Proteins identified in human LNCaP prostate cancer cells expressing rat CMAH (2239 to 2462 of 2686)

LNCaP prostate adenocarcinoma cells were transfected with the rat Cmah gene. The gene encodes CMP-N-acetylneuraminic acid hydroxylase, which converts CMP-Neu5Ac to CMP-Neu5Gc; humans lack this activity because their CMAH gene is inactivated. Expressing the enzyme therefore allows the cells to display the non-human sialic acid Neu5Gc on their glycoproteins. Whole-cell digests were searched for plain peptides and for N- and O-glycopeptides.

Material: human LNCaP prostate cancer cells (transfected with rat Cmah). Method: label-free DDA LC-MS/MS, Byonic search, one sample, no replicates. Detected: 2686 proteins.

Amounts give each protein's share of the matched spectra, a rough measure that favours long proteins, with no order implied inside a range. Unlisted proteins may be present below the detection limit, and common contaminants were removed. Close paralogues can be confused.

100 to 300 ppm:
ATP7A [Q04656]
CERS6 [Q6ZMG9]
COL6A1 [P12109]
COPS5 [Q92905]
CPSF4 [O95639]
CROT [Q9UKG9]
CTSA [P10619]
CTSH [P09668]
ENOPH1 [Q9UHY7]
EXOSC4 [Q9NPD3]
FAHD2A [Q96GK7]
GALE [Q14376]
HOOK2 [Q96ED9]
MAP7D1 [Q3KQU3]
MICU1 [Q9BPX6]
MTA1 [Q13330]
NDRG3 [Q9UGV2]
NOP10 [Q9NPE3]
NUDT8 [Q8WV74]
PDLIM5 [Q96HC4]
PIGK [Q92643]
PUS1 [Q9Y606]
RAB27B [O00194]
RAB6B [Q9NRW1]
RAD50 [Q92878]
RCOR1 [Q9UKL0]
RPUSD3 [Q6P087]
SERPINB5 [P36952]
SLC16A1 [P53985]
STAT1 [P42224]
THOP1 [P52888]
UBE2V2 [Q15819]
UBTF [P17480]
USP10 [Q14694]

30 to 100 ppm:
AARSD1 [Q9BTE6]
AASDHPPT [Q9NRN7]
ABCF2 [Q9UG63]
ABHD2 [P08910]
AFG2B [Q9BVQ7]
AGBL1 [Q96MI9]
AGPAT3 [Q9NRZ7]
AGTRAP [Q6RW13]
AKAP8 [O43823]
AKAP8L [Q9ULX6]
ANAPC7 [Q9UJX3]
APOL1 [O14791]
APOL2 [Q9BQE5]
ARFRP1 [Q13795]
ARG1 [P05089]
ARID1A [O14497]
ARID2 [Q68CP9]
ARPC1B [O15143]
ARPC4 [P59998]
ATP6V0C [P27449]
BAZ2A [Q9UIF9]
BCL7C [Q8WUZ0]
BTD [P43251]
CAB39 [Q9Y376]
CAMK2B [Q13554]
CDC40 [O60508]
CDKN2AIP [Q9NXV6]
CLPTM1L [Q96KA5]
CNOT2 [Q9NZN8]
COG4 [Q9H9E3]
COQ3 [Q9NZJ6]
COX15 [Q7KZN9]
CUX1 [P39880]
CZIB [Q9NWV4]
DAG1 [Q14118]
DERL1 [Q9BUN8]
DERPC [P0CG12]
DFFA [O00273]
DHRS13 [Q6UX07]
DHX32 [Q7L7V1]
DHX37 [Q8IY37]
DNAJC13 [O75165]
DPH5 [Q9H2P9]
DPYSL2 [Q16555]
DYNLL2 [Q96FJ2]
EBP [Q15125]
EIF1AX [P47813]
ELOVL1 [Q9BW60]
EPN3 [Q9H201]
ERBIN [Q96RT1]
EVPL [Q92817]
EXD2 [Q9NVH0]
EXOSC5 [Q9NQT4]
FBXO22 [Q8NEZ5]
FOXRED2 [Q8IWF2]
FYTTD1 [Q96QD9]
GGT1 [P19440]
GLI2 [P10070]
GNB2 [P62879]
GRB10 [Q13322]
GSTO1 [P78417]
HIGD2A [Q9BW72]
HMGN1 [P05114]
HMGN2 [P05204]
HSD3B7 [Q9H2F3]
HSPA14 [Q0VDF9]
HTRA2 [O43464]
HTT [P42858]
ITGB5 [P18084]
ITPRID2 [P28290]
KLC1 [Q07866]
L1RE1 [Q9UN81]
LEO1 [Q8WVC0]
LSM8 [O95777]
LZTS3 [O60299]
M6PR [P20645]
MACROD1 [Q9BQ69]
MAP2K4 [P45985]
MEMO1 [Q9Y316]
MESD [Q14696]
MINPP1 [Q9UNW1]
MMS19 [Q96T76]
MRPL33 [O75394]
MRPL48 [Q96GC5]
MRPS10 [P82664]
MRPS12 [O15235]
MRPS16 [Q9Y3D3]
MRPS18A [Q9NVS2]
MRTFB [Q9ULH7]
MSMO1 [Q15800]
MT-CO1 [P00395]
MT-ND2 [P03891]
MTFMT [Q96DP5]
MTFR1 [Q15390]
MTFR1L [Q9H019]
MTPAP [Q9NVV4]
NACC1 [Q96RE7]
NDUFAF5 [Q5TEU4]
NEDD8 [Q15843]
NSA2 [O95478]
NUDT9 [Q9BW91]
NUMB [P49757]
OAT [P04181]
ODR4 [Q5SWX8]
OMA1 [Q96E52]
OSBPL10 [Q9BXB5]
OSTC [Q9NRP0]
PAF1 [Q8N7H5]
PAM16 [Q9Y3D7]
PCYT1A [P49585]
PDP1 [Q9P0J1]
PELO [Q9BRX2]
PFAS [O15067]
PIGW [Q7Z7B1]
PKN1 [Q16512]
PLAA [Q9Y263]
PLCB4 [Q15147]
PNKD [Q8N490]
POLG2 [Q9UHN1]
POLR1B [Q9H9Y6]
POMGNT1 [Q8WZA1]
PPID [Q08752]
PPP6R3 [Q5H9R7]
PSAP [P07602]
PSMB7 [Q99436]
PTK7 [Q13308]
PTPA [Q15257]
PVR [P15151]
RAB1A [P62820]
RAB29 [O14966]
RAB3GAP2 [Q9H2M9]
RABAC1 [Q9UI14]
RAI1 [Q7Z5J4]
RANBP6 [O60518]
RAP2B [P61225]
RAVER1 [Q8IY67]
RBM12 [Q9NTZ6]
RIF1 [Q5UIP0]
RPLP1 [P05386]
RPS29 [P62273]
RSF1 [Q96T23]
SAFB2 [Q14151]
SCAMP2 [O15127]
SDF2L1 [Q9HCN8]
SEC61G [P60059]
SLC25A19 [Q9HC21]
SLC25A21 [Q9BQT8]
SLC25A32 [Q9H2D1]
SLC2A1 [P11166]
SLC44A2 [Q8IWA5]
SLC4A7 [Q9Y6M7]
SPCS3 [P61009]
SRP9 [P49458]
SRPK1 [Q96SB4]
SSR3 [Q9UNL2]
STX8 [Q9UNK0]
SUMO1 [P63165]
SUZ12 [Q15022]
SYPL1 [Q16563]
TAPBP [O15533]
TBCD [Q9BTW9]
TCIRG1 [Q13488]
THOC7 [Q6I9Y2]
TIMM17A [Q99595]
TLE3 [Q04726]
TMED3 [Q9Y3Q3]
TMEM109 [Q9BVC6]
TMEM11 [P17152]
TMEM161A [Q9NX61]
TMEM214 [Q6NUQ4]
TMEM223 [A0PJW6]
TMEM245 [Q9H330]
TOP2A [P11388]
TPM4 [P67936]
TRIP12 [Q14669]
TRUB1 [Q8WWH5]
TSPAN15 [O95858]
TSTD1 [Q8NFU3]
UBA6 [A0AVT1]
UBE2D2 [P62837]
UBE4B [O95155]
UQCR10 [Q9UDW1]
USP15 [Q9Y4E8]
WDR7 [Q9Y4E6]
WDR77 [Q9BQA1]
YTHDC1 [Q96MU7]
YTHDF3 [Q7Z739]
ZFPL1 [O95159]
ZNF445 [P59923]
ZW10 [O43264]